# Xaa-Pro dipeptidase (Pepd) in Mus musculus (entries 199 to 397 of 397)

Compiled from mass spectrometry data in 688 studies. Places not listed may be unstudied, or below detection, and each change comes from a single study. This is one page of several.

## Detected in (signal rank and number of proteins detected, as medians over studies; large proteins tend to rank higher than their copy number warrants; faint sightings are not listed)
RAW264.7 cells (Mus musculus with Streptococcus suis) | no. 1400 of 2800 (1 study)
cancer-associated fibroblasts | no. 2000 of 5500 (1 study)
CT26 cells | no. 1200 of 2100 (1 study)
lymph node T cells | no. 2200 of 7000 (1 study)
pericytes | no. 1900 of 5000 (1 study)
T-cell blasts | no. 1700 of 4100 (1 study)
spermatogonia | no. 2100 of 5900 (2 studies, 1800 to 2300)
C2C12 myoblasts | no. 1100 of 1700 (1 study)
embryonic cerebral cortex | no. 2100 of 6200 (2 studies, 1600 to 2600)
heart | no. 1800 of 4400 (21 studies, middle half 1500 to 2000)
forearm bone | no. 2200 of 6400 (1 study)
neural retina | no. 2100 of 6200 (2 studies, 1700 to 2600)
C2C12 myotubes | no. 1600 of 3700 (4 studies, 1300 to 3200)
aorta | no. 1800 of 4200 (2 studies, 1400 to 2100)
spleen B cells | no. 2100 of 5900 (2 studies, 1900 to 2300)
pelvis | no. 2100 of 6100 (1 study)
γδT17 cells | no. 2100 of 6100 (1 study)
astrocytes | no. 2300 of 6800 (2 studies, 1900 to 2700)
blastocyst | no. 1900 of 4400 (3 studies, 1200 to 3200)
spinal cord macrophages | no. 2600 of 8400 (1 study)
bone marrow | no. 1900 of 4400 (4 studies, 1600 to 2100)
inhibitory forebrain neurons | no. 1700 of 3800 (1 study)
forebrain excitatory neurons | no. 1900 of 4700 (1 study)
heart infarct border zone | no. 1500 of 2900 (1 study)
spinal cord neural stem cells | no. 2100 of 5400 (1 study)
MII oocytes | no. 2100 of 5200 (2 studies, 1700 to 2500)
cortical neurons | no. 2200 of 5800 (6 studies, 410 to 3500)
MPC3 cells | no. 1500 of 2500 (1 study)
GT1-7 cells | no. 1800 of 3700 (1 study)
brown adipose tissue | no. 2000 of 4700 (8 studies, middle half 1800 to 2200)
brainstem | no. 2100 of 5000 (2 studies, 1700 to 2500)
lung tumor | no. 2100 of 5000 (2 studies, 1400 to 2800)
mast cells | no. 2400 of 6600 (1 study)
neocortex | no. 2100 of 5100 (1 study)
pluripotent stem cells | no. 2500 of 7000 (1 study)
right ventricle | no. 2100 of 4900 (3 studies, 1400 to 2400)
glomerular endothelial cells | no. 1900 of 4000 (1 study)
cultured hippocampal neurons | no. 2000 of 4400 (1 study)
cytotoxic T cells | no. 2500 of 6600 (5 studies, 1900 to 3000)
late 1-cell embryo | no. 2200 of 5200 (2 studies, 1800 to 2700)
lung neutrophils | no. 2000 of 4000 (2 studies, 1500 to 2400)
preCFU-E bone marrow progenitors | no. 2100 of 4400 (1 study)
left ventricle | no. 2200 of 4900 (4 studies, 1500 to 2400)
Th17 cells | no. 2500 of 6000 (1 study)
motor cortex | no. 1400 of 2100 (1 study)
cardiac outflow tract | no. 2500 of 6200 (1 study)
activated T cells | no. 1500 of 2300 (1 study)
cardiomyocytes | no. 2400 of 5800 (2 studies, 2300 to 2600)
femur | no. 2500 of 6200 (1 study)
bone marrow pro/pre-B cells | no. 2100 of 4200 (1 study)
spinal cord stem cell cultures | no. 2300 of 4900 (1 study)
late 2-cell embryo | no. 2400 of 5200 (2 studies, 2000 to 2800)
forebrain | no. 2900 of 7600 (1 study)
marginal zone B cells | no. 2300 of 4900 (1 study)
splenic marginal zone B cells | no. 2300 of 4900 (1 study)
mesangial cells | no. 2000 of 3500 (1 study)
iKras PDAC cells | no. 2400 of 5100 (1 study)
fibroblasts | no. 2700 of 6400 (2 studies, 2600 to 2800)
MIN6 cells | no. 2500 of 5600 (2 studies, 1500 to 3500)
B cells | no. 2800 of 6800 (2 studies, 2000 to 3600)
colon epithelial cells | no. 2600 of 5800 (4 studies, 2500 to 2900)
MEF cells | no. 2500 of 5100 (1 study)
cortical GFP-negative cells | no. 2200 of 3900 (2 studies, 1800 to 2600)
hematopoietic progenitor cells | no. 2800 of 6600 (1 study)
mIMCD-3 cells | no. 2500 of 5100 (2 studies, 2400 to 2600)
pancreatic ductal adenocarcinoma xenograft (Homo sapiens with Mus musculus) | no. 1900 of 2800 (1 study)
Hoxb8 progenitor cells | no. 2500 of 4800 (1 study)
preMegE bone marrow progenitors | no. 2400 of 4200 (1 study)
circle of Willis | no. 2400 of 4000 (1 study)
CLU177 cells | no. 2400 of 4100 (1 study)
hippocampal CA pyramidal cell layer | no. 2300 of 3800 (1 study)
oocytes | no. 2300 of 3600 (3 studies, 1300 to 2600)
granulosa cells | no. 2200 of 3200 (1 study)
hepatoma cells | no. 3600 of 8600 (1 study)
full-grown oocytes | no. 2400 of 3800 (2 studies, 2100 to 2700)
ML-1 cells | no. 3300 of 7000 (1 study)
NCU10K cells | no. 2400 of 3600 (1 study)
liver-recruited macrophages | no. 2800 of 4600 (1 study)
mini-oocytes | no. 3200 of 6000 (1 study)
activated splenocytes | no. 2900 of 5000 (1 study)
round spermatids | no. 3200 of 6100 (2 studies, 3200 to 3300)
bone marrow neutrophils | no. 2700 of 4000 (3 studies, 2000 to 2700)
dentate gyrus granule cell layer | no. 2600 of 3700 (1 study)
Hoxb8-derived neutrophils | no. 2700 of 3900 (1 study)
primary hepatocytes | no. 3100 of 4900 (2 studies, 3000 to 3200)
colon epithelium (Mus musculus with Citrobacter rodentium) | no. 3600 of 6300 (1 study)
mammary xenograft tumor (Homo sapiens with Mus musculus) | no. 4500 of 8100 (1 study)
small cell lung cancer cells | no. 3900 of 5700 (1 study)
B16-F10 cells | no. 4900 of 7400 (1 study)
hippocampal graft (Homo sapiens with Mus musculus) | no. 5300 of 7600 (1 study)

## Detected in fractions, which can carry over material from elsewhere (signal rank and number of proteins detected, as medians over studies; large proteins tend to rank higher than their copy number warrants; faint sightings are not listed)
feces, extracellular proteins (Mus musculus with microbial community) | no. 30 of 370 (1 study)
gonadal white adipocytes, culture medium | no. 410 of 6900 (1 study)
MIN6 cells, culture medium | no. 250 of 1100 (1 study)
dental epithelium, cytoplasm | no. 220 of 790 (1 study)
bone marrow, cytoplasm | no. 740 of 7300 (1 study)
bone marrow-derived macrophages, culture medium | no. 300 of 1200 (1 study)
iKras PDAC cells, OOPS organic phase | no. 540 of 2800 (1 study)
fibroblasts, culture medium | no. 470 of 1900 (2 studies, 410 to 530)
dental epithelium, nucleus | no. 490 of 2000 (1 study)
embryonic fibroblasts, cytoplasm | no. 510 of 2000 (1 study)
hippocampus, cytosol | no. 1000 of 7800 (1 study)
tail tendon, soluble fraction | no. 610 of 2600 (1 study)
mesothelial cells, cytosol | no. 810 of 4200 (1 study)
8661 pancreatic cancer cells, culture medium | no. 650 of 2600 (1 study)
9091 pancreatic cancer cells, culture medium | no. 700 of 2700 (1 study)
cerebral cortex, cytosol | no. 1300 of 8200 (1 study)
astrocytes, culture medium | no. 850 of 3400 (1 study)
cancer-associated fibroblasts, culture medium | no. 860 of 3400 (1 study)
frontal cortex, synaptosomes | no. 840 of 3000 (1 study)
small intestinal epithelial cells, cytosol | no. 1200 of 4900 (1 study)
bone marrow neutrophils, neutrophil extracellular traps | no. 1200 of 4600 (1 study)
primary myoblasts, cytoplasm | no. 1100 of 3800 (1 study)
bone marrow neutrophils, neutrophil extracellular traps (Mus musculus with SFTS virus) | no. 1100 of 4200 (1 study)
C2C12 cells, cytoplasm | no. 1600 of 6900 (1 study)
liver, cytoplasm | no. 1700 of 6600 (1 study)
brain microvessels, microvascular fragments | no. 2100 of 9100 (1 study)
striatum, synaptosomes | no. 2000 of 7800 (1 study)
cerebral cortex, synaptoneurosomes | no. 2300 of 8600 (1 study)
hippocampus, synaptosomes | no. 2200 of 8100 (1 study)
cerebral cortex, synaptosomes | no. 2300 of 8100 (1 study)

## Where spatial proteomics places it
cytosol | E14TG2a cells
cytoplasm | liver

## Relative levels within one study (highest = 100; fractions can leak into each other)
podocytes 100, glomerular endothelial cells 36, mesangial cells 29
kidney 100, liver 41, brain 37
lung 100, kidney 97, spleen 82, thymus 43
cultured microglia 100, BV-2 cells 49, microglia 27
kidney 100, liver 40, brain 38
skeletal muscle 100, kidney 77, subcutaneous white adipose tissue 68, heart 51, down to lung 22
fractions of neural stem cells: cytosol 100, whole 42, nucleus 6
fractions of 4T1 cells: motile vesicles 100, 2800 g pellet 44, large extracellular vesicles 43, blebbisomes 23, down to small extracellular vesicles 19

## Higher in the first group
secreted proteins in concentrated culture supernatant of mouse 9091 pancreatic cancer cells; trametinib plus nintedanib (3 days) vs untreated: 1.6× (n=3)
aorta arch of adult male Ldlr-/- mice; high-fat diet vs normal chow diet: 1.8× (n=5)
primary B cells from mouse lymph nodes; activated vs naive: 1.8× (n=3)
B cells purified from lymph nodes of adult C57BL/6 mice; anti-IgM (40 h) vs naive: 1.8× (n=3)
B cells purified from lymph nodes of adult C57BL/6 mice; anti-IgM + anti-CD40 (40 h) vs naive: 1.7× (n=3)
membrane fraction of bone marrow cells from INR leukemic mice co-cultured with bone marrow endothelial cells; Compound 27 Elovl1 inhibitor (7 days) vs vehicle: 3.1× (n=3)
interscapular brown adipose tissue of mice; high-fat diet vs normal chow diet: 1.5× (n=4)
mouse embryonic fibroblasts and early iPSC colonies during reprogramming with Yamanaka factors; day 3 vs day 0 of reprogramming, wild-type: 2× (n=3)
mouse embryonic fibroblasts and early iPSC colonies during reprogramming with Yamanaka factors; day 3 vs day 0 of reprogramming, CYLD-deficient: 2.9× (n=3)
epididymal visceral white adipose tissue of mice; 8 weeks high-fat diet vs 8 weeks regular chow: 3.6× (n=5)
epididymal visceral white adipose tissue of mice; 4 weeks high-fat diet then 4 weeks chow vs 8 weeks regular chow: 3.1× (n=5)
mouse EPP2 pancreatic cancer cells with doxycycline-induced Cas9; Elp3 knockout vs control, both DMSO: 1.5× (n=5)
mouse EPP2 pancreatic cancer cells with doxycycline-induced Cas9; Ctu1 knockout vs control, both with 50 nM rapamycin: 1.7× (n=5)
mouse EPP2 pancreatic cancer cells with doxycycline-induced Cas9; Elp3 knockout vs control, both with 50 nM rapamycin: 1.9× (n=5)
faeces of mice; high-fat diet vs control diet: 13× (n=9)
medium conditioned for 24 h by gonadal white adipose tissue adipocytes from high-fat-diet-fed mice; medium from Atg7 knockout adipocytes vs medium from wild type adipocytes, both on high-fat diet: 1.7× (n=4)
inguinal white adipose tissue of adult male C57BL/6J mice; high-fat diet-induced obesity vs chow-fed control: 1.7× (n=5)
mini-gut organoids grown from mouse Lgr5+ intestinal stem cells in Matrigel; differentiated enterocyte-like state (Wnt inhibition with IWP-2) vs crypt-like state (Wnt stimulation with CHIR99021): 2× (n=3)
mini-gut organoids grown in Matrigel from mouse Lgr5+ intestinal stem cells; differentiated (Wnt inhibition, IWP-2) vs crypt-like (Wnt stimulation, CHIR99021): 2× (n=3)
livers of 5-week-old HyD-LIR flox/flox mice; hepatocyte-specific HyD-LIR-Venus expression (Alb-Cre) vs HyD-LIR flox/flox control without Cre: 2.1×
liver of Ldlr-deficient mice; high-fat diet vs regular chow diet, 6 months: 2.3× (n=6)
cytoplasmic fraction of livers from 3-month-old C57BL/6 mice; hepatocyte-specific Atg7 knockout vs control: 2.5×
cytoplasmic fraction of livers from 3-month-old C57BL/6 mice; hepatocyte Atg7 knockout with p62 S351A vs control: 1.9×
liver of mice; high-fat diet vs normal chow diet: 1.5× (n=8)
mouse macrophages in culture; Neisseria OMVs (50 µg/mL, 24 h) vs PBS: 1.5× (n=3)
matrix vesicles isolated from extracellular matrix of MC3T3-E1 mouse osteoblast cultures; day 21 vs day 7 of osteogenic differentiation: 1.7× (n=3)
pancreatic islets of female mice; beta-cell Vps41 knockout vs floxed control: 1.7× (n=3)
primary hepatocytes isolated from liver of adult male C57BL/6NTac mice and 2D-cultured vs liver of adult male C57BL/6NTac mice; 24 h 2D culture of primary hepatocytes vs whole liver: 2.5× (n=8)
back skin of mice; old vs young: 1.4× (n=4)
testis of 11-month-old male mice; human aromatase overexpression (AROM+) vs wild type: 3.6× (n=3)

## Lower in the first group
splenic follicular B cells from mice, sorted and activated in culture with anti-IgM and IL-4 for 24 h; Myc knockout vs control: 1.6× (n=3)
splenic CD23+ B cells from mice, purified and stimulated in vitro; TLR9 ligand added vs none, in wild-type B cells stimulated with anti-IgM and anti-CD40: 1.3× (n=4)
splenic CD23+ B cells from mice, purified and stimulated in vitro; TLR9 ligand added vs none, in Rock1 knockout B cells stimulated with anti-IgM and anti-CD40: 1.4× (n=4)
blood plasma of haptoglobin-knockout mice; 5 days after Trypanosoma brucei brucei infection vs before infection, in haptoglobin-knockout mice: 1.5× (n=4)
bone marrow-derived macrophages from mice; LPS (48 h) vs untreated, wild type: 2.1× (n=3)
CD8+ T cells from wild-type mice; CD3/CD28 stimulation for 48 h vs not stimulated, Foxk1 knockout: 2.1× (n=4)
EpCAM+ colonic epithelial cells sorted from distal colon of C57BL/6 mice; wild-type C. rodentium-attached cells (6 dpi) vs uninfected: 1.8× (n=3)
EpCAM+ colonic epithelial cells sorted from distal colon of C57BL/6 mice; CRM12 C. rodentium-attached cells (6 dpi) vs uninfected: 1.8× (n=3)
EpCAM+ colonic epithelial cells sorted from distal colon of C57BL/6 mice; C. rodentium-attached vs non-attached cells, CRM12 infection at 6 dpi: 1.4× (n=3)
duodenum of adult MCPT5WT x ST2f/f littermate control mice; Hpb infection (day 14) vs naive, in control mice: 2.1× (n=4)
duodenum of adult MCPT5Cre x ST2f/f mast cell ST2 conditional knockout mice; Hpb infection (day 14) vs naive, in mast cell ST2 cKO mice: 2× (n=4)
mouse embryonic fibroblasts and early iPSC colonies during reprogramming with Yamanaka factors; CYLD-deficient vs wild-type, day 3 of reprogramming: 2.2× (n=3)
mouse embryonic fibroblasts and early iPSC colonies during reprogramming with Yamanaka factors; CYLD-deficient vs wild-type, day 4 of reprogramming: 2.1× (n=3)
mouse embryonic stem cells (E14TG2a) differentiated towards epiblast-like cells; 72 h of epiblast-like cell induction vs untreated: 1.8× (n=4)
mouse E14Tg2a embryonic stem cells; epiblast-like stem cells (72 h) vs 2iL ground state: 1.6× (n=3)
mouse E14Tg2a embryonic stem cells; 2iL to serum/LIF for 3 days vs 2iL: 1.9× (n=3)
extracellular vesicles from J774 mouse macrophage cultures; Coxiella burnetii infection vs uninfected: 1.7×
cytoplasmic fraction of livers from 3-month-old C57BL/6 mice; p62 T352A knock-in vs p62 wild type, both with hepatocyte Atg7 knockout: 1.6×
mouse NIH-3T3 fibroblasts; valinomycin vs vehicle: 2.4× (n=3)
sorted male germ cells from mouse testis; early pachytene vs zygotene spermatocytes: 1.6× (n=3)
sorted male germ cells from mouse testis; early diplotene vs late pachytene spermatocytes: 1.8× (n=3)

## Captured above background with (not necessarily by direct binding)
anti-HA pull-downs from immortalized mouse embryonic fibroblasts; LysoTag lysosome IP vs mock IP, wild-type VPS35: 7.9× (n=6)

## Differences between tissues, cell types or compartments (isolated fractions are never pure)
extracellular vesicles from mouse 4T1 breast cancer cells; MoVes vs small EVs: 5.7× higher (n=3)
extracellular vesicles from mouse 4T1 breast cancer cells; MoVes vs large EVs: 1.9× higher (n=3)
Mus musculus; brain capillary fraction vs whole brain lysate: 4.1× lower (n=4)
Mus musculus; isolated brain endothelial cells vs full brain tissue: 2.4× lower (n=4)
Mus musculus; cTECs vs mTECs: 1.4× higher (n=3)
FACS-sorted cells from mouse embryonic stem cell-derived gastruloids; RFP-positive vs reporter-negative cells: 1.6× higher (n=3)
Mus musculus; kidney vs brain: 2.7× higher (n=2)
Mus musculus; kidney vs brain: 2.6× higher (n=2)
Mus musculus nuclear extract; kidney vs liver, ZT10: 2.4× higher (n=3)
heart tissue of mice; left atrium vs left ventricle: 1.9× higher (n=3)
Mus musculus; Lgr5-high cells vs Lgr5-low cells: 2.9× lower (n=12)
mouse neural stem cells; nucleus vs whole cell input: 7.3× lower (n=4)
mouse neural stem cells; nucleus vs cytosol: 17× lower (n=4)
Mus musculus; podocytes vs endothelial cells: 2.8× higher (n=5)
Mus musculus T-cell blasts; TIS vs parental cell lysate: 2.1× lower (n=3)
Mus musculus; thymus vs spleen: 2.2× lower (n=3)

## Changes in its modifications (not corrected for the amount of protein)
S162 phosphorylation (Q11136): hippocampus of adult male C57BL/6N mice; pilocarpine-induced status epilepticus vs mock treatment, both 24 h after, diazepam given to both: 1.3× higher (n=4)